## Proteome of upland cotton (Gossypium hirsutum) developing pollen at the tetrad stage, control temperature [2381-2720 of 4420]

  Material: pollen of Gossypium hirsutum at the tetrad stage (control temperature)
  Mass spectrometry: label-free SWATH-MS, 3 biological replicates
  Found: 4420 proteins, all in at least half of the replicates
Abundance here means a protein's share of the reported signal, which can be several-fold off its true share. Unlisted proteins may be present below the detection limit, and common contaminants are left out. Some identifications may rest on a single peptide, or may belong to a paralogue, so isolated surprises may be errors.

| id | protein name | amount (ppm) |
| --- | --- | --- |
| LOC107945997 | Probable glutamyl endopeptidase, chloroplastic | 40 |
| LOC107889646 | Tropinone reductase homolog | 40 |
| LOC107895027 | Superoxide dismutase [Cu-Zn] | 40 |
| LOC107889086 | Protein argonaute 5 | 40 |
| LOC107916403 | threonine synthase | 40 |
| LOC107913663 | glutathione transferase | 40 |
| LOC107943115 | Glutamyl-tRNA(Gln) amidotransferase subunit B, chloroplastic/mitochondrial | 40 |
| LOC107920014 | Hypersensitive-induced response protein 1 | 40 |
| LOC107951978 | Cation/H(+) antiporter 19 | 40 |
| A0A1U8L7J3 |  | 40 |
| nad7 | NADH dehydrogenase [ubiquinone] iron-sulfur protein 2 | 39 |
| LOC107955546 | V-type proton ATPase subunit | 39 |
| LOC107914945 | Haloacid dehalogenase-like hydrolase domain-containing protein At2g33255 isoform X2 | 39 |
| LOC107919627 | Binding partner of ACD11 1 | 39 |
| LOC107959036 | protein disulfide-isomerase | 39 |
| LOC107906317 | Transmembrane 9 superfamily member | 39 |
| LOC107913677 | 60S ribosomal protein L30 | 39 |
| LOC107933603 | Protein ROOT HAIR DEFECTIVE 3 homolog | 39 |
| LOC107920537 | Nuclear transport factor 2 | 39 |
| LOC107898631 | Small ribosomal subunit biogenesis GTPase RsgA 1, mitochondrial isoform X1 | 39 |
| A0A1U8JC11 |  | 39 |
| LOC107957056 | Non-specific lipid-transfer protein | 39 |
| LOC107896280 | Bifunctional protein FolD 4, chloroplastic | 39 |
| LOC107918987 | SNAP25 homologous protein SNAP30 | 39 |
| LOC107906348 | mitogen-activated protein kinase kinase | 39 |
| LOC107928896 | Bifunctional dihydrofolate reductase-thymidylate synthase | 39 |
| LOC107901309 | glucan endo-1,3-beta-D-glucosidase | 39 |
| LOC107945586 | Protein TRIGALACTOSYLDIACYLGLYCEROL 4, chloroplastic | 39 |
| LOC107950274 | Actin-depolymerizing factor 2 | 39 |
| LOC107945603 | Vesicle-associated protein 1-3 | 39 |
| LOC107903740 | Carbonic anhydrase | 39 |
| LOC107936043 | E1 ubiquitin-activating enzyme | 39 |
| LOC107933550 | Uncharacterized protein | 39 |
| LOC107890888 | 1-deoxy-D-xylulose-5-phosphate reductoisomerase | 39 |
| LOC107959302 | Phenylacetaldehyde reductase | 39 |
| LOC107895146 | Uncharacterized protein isoform X1 | 39 |
| LOC107953005 | 60S acidic ribosomal protein P1 | 39 |
| LOC107916021 | Major pollen allergen Bet v 1-E | 38 |
| LOC107909630 | Deoxynucleoside triphosphate triphosphohydrolase SAMHD1 homolog isoform X1 | 38 |
| SnRK1alpha | non-specific serine/threonine protein kinase | 38 |
| A0A1U8NP17 |  | 38 |
| A0A1U8PMU3 |  | 38 |
| A0A1U8HVP5 |  | 38 |
| A0A1U8I3I4 |  | 38 |
| LOC107940210 | Probable aspartyl aminopeptidase | 38 |
| A0A1U8JFD4 |  | 38 |
| LOC107957705 | Co-chaperone protein p23 | 38 |
| A0A1U8P8V4 |  | 38 |
| LOC107909316 | ferroxidase | 38 |
| LOC107934195 | TBC1 domain family member 8B | 38 |
| LOC107909179 | phosphoenolpyruvate carboxylase | 38 |
| LOC107897691 | RAN GTPase-activating protein 2 | 38 |
| LOC107920294 | 26S proteasome non-ATPase regulatory subunit 11 homolog | 38 |
| LOC107927622 | glutathione transferase | 38 |
| LOC107933242 | Protein pleiotropic regulatory locus 1 | 38 |
| LOC107914841 | Protein disulfide isomerase pTAC5, chloroplastic | 38 |
| LOC107898021 | DNA polymerase alpha subunit B | 38 |
| LOC107936475 | Anamorsin homolog | 38 |
| A0A1U8I4C1 |  | 38 |
| LOC107932069 | dolichyl-diphosphooligosaccharide--protein glycotransferase | 38 |
| LOC107937982 | DNA replication licensing factor MCM5 | 38 |
| LOC107912111 | Nuclear transport factor 2 isoform X1 | 38 |
| A0A1U8NZL7 |  | 38 |
| LOC107901061 | Thiol protease aleurain isoform X1 | 38 |
| LOC107927151 | Lactoylglutathione lyase | 38 |
| LOC107920751 | GDSL esterase/lipase CPRD49 | 38 |
| LOC107955064 | AUGMIN subunit 2 | 38 |
| LOC107940331 | NifU-like protein 2, chloroplastic | 38 |
| LOC107957560 | Pathogenesis-related thaumatin-like protein 3.5 | 38 |
| LOC107918077 | Indole-3-acetic acid-amido synthetase GH3.6 | 38 |
| LOC107927325 | Acetolactate synthase small subunit 2, chloroplastic | 38 |
| A0A1U8J6E7 |  | 38 |
| LOC107889126 | Heat shock 70 kDa protein 15 | 38 |
| LOC107950557 | Protein ECERIFERUM 7 | 38 |
| LOC107945171 | ATP-dependent Clp protease proteolytic subunit | 38 |
| LOC107946662 | Protein IWS1 homolog 1 | 37 |
| LOC107915116 | Methylenetetrahydrofolate reductase | 37 |
| LOC107919820 | Dihydrolipoamide acetyltransferase component of pyruvate dehydrogenase complex | 37 |
| LOC107914586 | Geranylgeranyl pyrophosphate synthase, chloroplastic isoform X1 | 37 |
| A0A1U8N003 |  | 37 |
| A0A1U8IPH7 |  | 37 |
| LOC107939671 | isoleucine--tRNA ligase | 37 |
| LOC107901978 | DNA repair RAD52-like protein 2, chloroplastic | 37 |
| LOC107932508 | Beta-galactosidase | 37 |
| A0A1U8PS10 |  | 37 |
| LOC107909008 | 5-oxoprolinase-like | 37 |
| LOC107906350 | O-fucosyltransferase family protein | 37 |
| LOC107951402 | Malic enzyme | 37 |
| LOC107954014 | Glyoxylate/succinic semialdehyde reductase 1 | 37 |
| LOC107933096 | Glucose-6-phosphate 1-dehydrogenase | 37 |
| A0A1U8J4Z5 |  | 37 |
| LOC121203139 | Uncharacterized protein isoform X1 | 37 |
| LOC107897258 | DNA polymerase delta subunit 3 | 37 |
| LOC107931280 | beta-fructofuranosidase | 37 |
| LOC107945110 | Mitochondrial fission 1 protein | 37 |
| LOC107906352 | Uncharacterized protein isoform X1 | 37 |
| LOC107912287 | Protein COP1 SUPPRESSOR 2 | 37 |
| A0A1U8PMK7 |  | 37 |
| A0A1U8KDF0 |  | 37 |
| LOC107916863 | Transmembrane protein 33 homolog | 37 |
| LOC107903525 | Universal stress protein PHOS32 isoform X1 | 37 |
| LOC107945865 | Pyruvate kinase | 37 |
| LOC107931472 | 26S proteasome non-ATPase regulatory subunit 6 homolog | 37 |
| LOC107923871 | Probable polygalacturonase | 37 |
| LOC107951495 | Sedoheptulose-1,7-bisphosphatase, chloroplastic | 37 |
| LOC107891898 | Electron transfer flavoprotein subunit beta | 37 |
| LOC107939441 | Pyruvate dehydrogenase E1 component subunit beta | 36 |
| LOC107957149 | Ureidoglycolate hydrolase-like | 36 |
| LOC107920609 | Leucine aminopeptidase 2, chloroplastic isoform X1 | 36 |
| LOC107914720 | Phosphoglucan, water dikinase, chloroplastic | 36 |
| LOC107925999 | Alpha-dioxygenase 1 | 36 |
| LOC107943057 | Polynucleotide 3'-phosphatase ZDP | 36 |
| LOC107959211 | RuvB-like helicase | 36 |
| LOC107920497 | Ubiquitin receptor RAD23 | 36 |
| LOC107912923 | Glutelin type-B 5 | 36 |
| LOC107937575 | Methyltransferase | 36 |
| LOC107908581 | serine--tRNA ligase | 36 |
| TF3 | Transcription factor TF3 | 36 |
| LOC107951883 | Uncharacterized protein | 36 |
| LOC107956619 | Rho GDP-dissociation inhibitor 1 | 36 |
| LOC107961618 | Flowering time control protein FPA | 36 |
| A0A1U8MFD7 |  | 36 |
| LOC107947121 | E3 ubiquitin-protein ligase UBR7 | 36 |
| LOC107922156 | TBCC domain-containing protein 1 | 36 |
| A0A1U8IZJ3 |  | 35 |
| LOC107942029 | 50S ribosomal protein L25 | 35 |
| LOC107906595 | Neutral ceramidase | 35 |
| LOC107949128 | Uncharacterized protein | 35 |
| LOC107929922 | Protein FATTY ACID EXPORT 2, chloroplastic | 35 |
| LOC107943849 | Dirigent protein | 35 |
| LOC107958490 | Protein FAM32A-like | 35 |
| LOC107897036 | Glyceraldehyde-3-phosphate dehydrogenase | 35 |
| LOC107890357 | Carbamoyl phosphate synthase small chain, chloroplastic | 35 |
| LOC107924095 | Secretory carrier-associated membrane protein | 35 |
| LOC107933632 | Polygalacturonase | 35 |
| D2D331 | Starch synthase, chloroplastic/amyloplastic | 35 |
| LOC107916785 | Cell division control protein 2 homolog D | 35 |
| LOC107951551 | 5'-nucleotidase domain-containing protein 4 isoform X2 | 35 |
| LOC107958927 | Trafficking protein particle complex subunit | 35 |
| LOC107963817 | Ycf54-like protein | 35 |
| LOC107938295 | Dynein beta chain, ciliary-like | 35 |
| LOC107926270 | DUF7906 domain-containing protein | 35 |
| A0A1U8MP18 |  | 35 |
| LOC107931242 | FAD synthase | 35 |
| LOC107903724 | Protein DJ-1 homolog B | 35 |
| LOC107957078 | Glutamine synthetase | 35 |
| LOC107904364 | Large ribosomal subunit protein bL9c | 35 |
| LOC107939121 | Adenosylhomocysteinase | 35 |
| LOC107890897 | 26S proteasome regulatory subunit 6B homolog | 35 |
| LOC107946337 | Aconitate hydratase | 35 |
| LOC107943908 | 60S ribosomal protein L13a-4 | 35 |
| LOC107961951 | Cullin-associated NEDD8-dissociated protein 1 | 34 |
| LOC107926830 | ribose-5-phosphate isomerase | 34 |
| LOC107959636 | N-acetyl-D-glucosamine kinase | 34 |
| LOC107945666 | Xaa-Pro aminopeptidase | 34 |
| A0A1U8L8P2 |  | 34 |
| A0A1U8L9K0 |  | 34 |
| LOC107928135 | Momilactone A synthase | 34 |
| LOC107908962 | Ubiquinol oxidase | 34 |
| LOC107923952 | Actin-related protein 2/3 complex subunit 5 | 34 |
| LOC107894834 | Probable aldo-keto reductase 1 | 34 |
| LOC107932666 | Elongation factor 2 | 34 |
| A0A1U8JA26 |  | 34 |
| LOC107935595 | Peptidase S9 prolyl oligopeptidase catalytic domain-containing protein | 34 |
| LOC107897637 | NADH dehydrogenase [ubiquinone] 1 alpha subcomplex subunit 8-B | 34 |
| LOC107924326 | peptidylprolyl isomerase | 34 |
| LOC107957134 | 5'-deoxynucleotidase | 34 |
| LOC107937948 | Two-on-two hemoglobin-3 | 34 |
| atp8 | H(+)-transporting two-sector ATPase | 34 |
| LOC107891787 | Epoxide hydrolase A | 34 |
| LOC107957409 | Splicing factor U2af large subunit | 34 |
| LOC107920064 | BZIP transcription factor 29 | 34 |
| A0A1U8NCB0 |  | 34 |
| LOC107907534 | Uncharacterized protein isoform X1 | 34 |
| LOC107919999 | Patellin-3 | 34 |
| LOC107927630 | Glutathione S-transferase | 34 |
| LOC107924599 | Dolichyl-diphosphooligosaccharide--protein glycosyltransferase subunit 2 | 34 |
| LOC107945101 | Isocitrate dehydrogenase [NAD] regulatory subunit 1, mitochondrial isoform X1 | 34 |
| LOC107922073 | ATP-dependent zinc metalloprotease FTSH, chloroplastic | 33 |
| LOC107914696 | Plant UBX domain-containing protein 11 | 33 |
| LOC107910658 | PHD finger protein ALFIN-LIKE | 33 |
| LOC107922298 | Syntaxin-51 | 33 |
| LOC107912346 | Zinc finger BED domain-containing protein DAYSLEEPER isoform X2 | 33 |
| LOC107914651 | Protein TRIGALACTOSYLDIACYLGLYCEROL 2, chloroplastic isoform X1 | 33 |
| LOC107886857 | Thioredoxin H2 | 33 |
| LOC107935841 | Glyceraldehyde-3-phosphate dehydrogenase | 33 |
| LOC107950250 | Heat shock cognate 70 kDa protein 2 | 33 |
| LOC107927107 | Protein TIC110, chloroplastic | 33 |
| LOC107913019 | Probable serine protease EDA2 | 33 |
| LOC107941017 | ESCRT-related protein CHMP1B | 33 |
| LOC107894773 | ribose-5-phosphate isomerase | 33 |
| LOC107893482 | Replication protein A 32 kDa subunit A isoform X2 | 33 |
| LOC107937081 | DnaJ protein ERDJ3A | 33 |
| CHS2 | Chalcone synthase | 33 |
| LOC107960257 | Uncharacterized protein ycf23 | 33 |
| LOC107924513 | N-terminal acetyltransferase A complex catalytic subunit NAA10 | 33 |
| LOC107944738 | cysteine desulfurase | 33 |
| LOC107958244 | Thioredoxin-like protein CXXS1 | 33 |
| C4PBL7 | beta-fructofuranosidase | 33 |
| LOC107938235 | L-ascorbate oxidase homolog | 33 |
| LOC107925873 | WD repeat-containing protein 70 | 33 |
| LOC107907162 | IAA-amino acid hydrolase ILR1-like 4 | 33 |
| LOC107941454 | Probable calcium-binding protein CML27 | 33 |
| LOC107950467 | PLAT domain-containing protein 3 | 33 |
| A0A1U8KIE1 |  | 33 |
| LOC107942868 | Peptidyl-prolyl cis-trans isomerase CYP40 | 33 |
| LOC107892007 | PI-PLC X domain-containing protein At5g67130 isoform X1 | 33 |
| LOC107948798 | Arogenate dehydratase | 33 |
| LOC107943099 | Nudix hydrolase 26, chloroplastic isoform X1 | 33 |
| LOC107930954 | Probable calcium-binding protein CML27 | 33 |
| LOC107920245 | 26S proteasome regulatory subunit 6B homolog | 33 |
| A0A1U8N2C7 |  | 33 |
| LOC107899118 | Alpha-crystallin domain-containing protein 22.3 isoform X2 | 33 |
| LOC107914587 | T-complex protein 1 subunit alpha | 33 |
| LOC107922005 | Uncharacterized protein LOC107922005 isoform X3 | 33 |
| A0A1U8HTD0 |  | 32 |
| A0A1U8JB06 |  | 32 |
| LOC107929916 | Brefeldin A-inhibited guanine nucleotide-exchange protein 5 isoform X2 | 32 |
| LOC107926255 | Enhancer of mRNA-decapping protein 4 | 32 |
| LOC107909137 | Bifunctional aspartokinase/homoserine dehydrogenase 2, chloroplastic | 32 |
| A0A1U8IKN9 |  | 32 |
| LOC107891224 | Eukaryotic translation initiation factor 3 subunit C | 32 |
| LOC107954715 | Pyruvate kinase | 32 |
| LOC107894021 | Pyruvate kinase | 32 |
| LOC107937941 | Centromere protein O isoform X1 | 32 |
| LOC107928566 | Protein RNA-directed DNA methylation 3-like | 32 |
| LOC107925006 | NADH:ubiquinone reductase (non-electrogenic) | 32 |
| LOC107900866 | Peptidyl-prolyl cis-trans isomerase | 32 |
| LOC107890500 | Serine hydroxymethyltransferase | 32 |
| LOC107901684 | Plasma membrane ATPase | 32 |
| LOC107957271 | LOW QUALITY PROTEIN: probable xyloglucan endotransglucosylase/hydrolase protein 21 | 32 |
| LOC107962309 | Elongation factor 2 | 32 |
| LOC107938439 | THO complex subunit 4A | 32 |
| LOC107923046 | Exosome complex component RRP41 homolog | 32 |
| LOC107926628 | Xaa-Pro aminopeptidase | 32 |
| LOC107940446 | Delta(3)-Delta(2)-enoyl-CoA isomerase | 32 |
| LOC107894774 | Acyl carrier protein | 32 |
| LOC107906016 | glucose-6-phosphate 1-epimerase | 32 |
| UGD3 | UDP-glucose 6-dehydrogenase | 32 |
| LOC107954750 | indole-3-glycerol-phosphate synthase | 31 |
| LOC107901460 | 14-3-3 protein 7 | 31 |
| A0A1U8IZ48 |  | 31 |
| A0A1U8IR80 |  | 31 |
| LOC107918628 | Cytochrome P450 704B1 | 31 |
| LOC107951724 | Haloacid dehalogenase-like hydrolase domain-containing protein At4g39970 | 31 |
| A0A1U8LYC7 |  | 31 |
| LOC107907208 | signal peptidase I | 31 |
| LOC107909693 | AP-1 complex subunit mu-2 isoform X1 | 31 |
| pldd | Phospholipase D | 31 |
| LOC107910223 | Protein DCL homolog, chloroplastic isoform X1 | 31 |
| LOC107948231 | RNA helicase | 31 |
| A0A1U8LDG1 |  | 31 |
| LOC107910072 | Phosphoribosylglycinamide formyltransferase, chloroplastic | 31 |
| LOC107922802 | Protease Do-like 1, chloroplastic | 31 |
| LOC107926735 | Perakine reductase | 31 |
| LOC107936134 | Importin subunit alpha | 31 |
| LOC107893309 | Phosphotransferase | 31 |
| LOC107927068 | 60S ribosomal protein L22-2 | 31 |
| LOC107920036 | Purple acid phosphatase | 31 |
| LOC107891864 | type I protein arginine methyltransferase | 31 |
| LOC107952123 | 2-C-methyl-D-erythritol 2,4-cyclodiphosphate synthase | 31 |
| LOC107945296 | UDP-N-acetylglucosamine diphosphorylase 2 | 31 |
| LOC107933579 | Protein ABCI7, chloroplastic | 31 |
| LOC107963065 | Fasciclin-like arabinogalactan protein 14 | 31 |
| LOC107906713 | Glycosyltransferase | 31 |
| LOC107924924 | GDSL esterase/lipase At5g45920 | 31 |
| LOC107938502 | DNA damage-binding protein 1a | 31 |
| LOC107936253 | Glycolipid transfer protein 1 | 31 |
| LOC107917786 | 50S ribosomal protein L24, chloroplastic | 31 |
| CHS5 | Chalcone synthase | 31 |
| LOC107925122 | Ubiquitin domain-containing protein 7SL RNA1 | 31 |
| LOC107963813 | Ribulose bisphosphate carboxylase small subunit, chloroplastic | 31 |
| LOC107924803 | GrpE protein homolog | 31 |
| A0A1U8NDC3 |  | 31 |
| A0A1U8MG57 |  | 31 |
| LOC107888533 | Nuclear transport factor 2 | 31 |
| LOC107930929 | Stress-related protein-like | 31 |
| LOC107923058 | Flavonol synthase/flavanone 3-hydroxylase | 30 |
| LOC107893437 | Leucine aminopeptidase 1 | 30 |
| LOC107922526 | peptidylprolyl isomerase | 30 |
| LOC107919948 | Probable manganese-transporting ATPase PDR2 | 30 |
| LOC107891091 | Transmembrane 9 superfamily member | 30 |
| LOC107905088 | Cytochrome c oxidase subunit 6b-1 | 30 |
| A0A1U8M168 |  | 30 |
| pod10 | Peroxidase | 30 |
| LOC107934105 | 40S ribosomal protein S16-like | 30 |
| LOC107906960 | Probable transcriptional regulatory protein At2g25830 | 30 |
| TUA12 | Tubulin alpha chain | 30 |
| LOC107955218 | Uncharacterized protein isoform X5 | 30 |
| LOC107905236 | Transcription factor VIP1 | 30 |
| LOC107930455 | Transducin beta-like protein 2 | 30 |
| LOC107962385 | Acetyl-coenzyme A synthetase | 30 |
| LOC107903462 | Pyridoxal phosphate homeostasis protein | 30 |
| MPK18 | Mitogen-activated protein kinase | 30 |
| A0A1U8J893 |  | 30 |
| LOC107933011 | 3-hydroxyisobutyryl-CoA hydrolase | 30 |
| LOC107944583 | soluble epoxide hydrolase | 30 |
| LOC107949792 | PLASMODESMATA CALLOSE-BINDING PROTEIN 2 | 30 |
| LOC107922371 | ADP-ribosylation factor | 30 |
| A0A1U8LIF0 |  | 30 |
| LOC107915537 | 6-phosphogluconate dehydrogenase, decarboxylating | 30 |
| A0A1U8NRE0 |  | 30 |
| LOC107917961 | NPC intracellular cholesterol transporter 1 | 30 |
| LOC107933223 | Pectinesterase | 30 |
| LOC107913857 | GBF-interacting protein 1-like isoform X2 | 30 |
| A0A1U8LLF0 |  | 30 |
| LOC107954479 | pyridoxal 5'-phosphate synthase | 30 |
| LOC107940252 | V-type proton ATPase subunit H | 30 |
| A0A1U8N6H4 |  | 30 |
| LOC107953773 | ATP synthase subunit b', chloroplastic | 30 |
| LOC107930044 | Superoxide dismutase copper chaperone | 30 |
| LOC107934860 | Zerumbone synthase | 30 |
| LOC107954720 | glucan endo-1,3-beta-D-glucosidase | 30 |
| ACS2 | Long-chain-fatty-acid--CoA ligase | 30 |
| LOC107916281 | Transcription factor RF2b | 30 |
| A0A1U8M0H2 |  | 30 |
| LOC107926357 | Ribulose-phosphate 3-epimerase | 30 |
| LOC107954251 | Arogenate dehydratase | 30 |
| LOC107953545 | UPF0426 protein At1g28150, chloroplastic | 30 |
| A0A1U8HL77 |  | 30 |
| LOC107954390 | non-specific serine/threonine protein kinase | 29 |
| LOC107930885 | Beta-glucosidase 12 | 29 |
| LOC107938749 | O-fucosyltransferase family protein | 29 |
| LOC107945978 | DNA damage-repair/toleration protein DRT102 | 29 |
| A0A1U8NZ89 |  | 29 |
| LOC107923180 | Aspartic proteinase NANA, chloroplast | 29 |
| LOC107924068 | Luminal-binding protein 5 | 29 |
| LOC107908489 | Uncharacterized protein isoform X1 | 29 |
| LOC107900853 | Transducin beta-like protein 2 | 29 |
| LOC107902325 | 60S ribosomal protein L13a-4 | 29 |
| LOC107924471 | Pantothenate kinase 2 | 29 |
| LOC107938341 | Actin-related protein 7 | 29 |
| LOC107942729 | Pyruvate kinase | 29 |
| LOC107922705 | RING-type E3 ubiquitin transferase | 29 |
| LOC107926824 | GRF1-interacting factor 1 isoform X1 | 29 |
| LOC107955635 | Glycosyltransferase | 29 |
| LOC107925923 | hydroxymethylglutaryl-CoA lyase | 29 |
| A0A1U8MQK7 |  | 29 |
| FTL | Flowering locus T-like protein | 29 |
| LOC107961824 | Ornithine aminotransferase | 29 |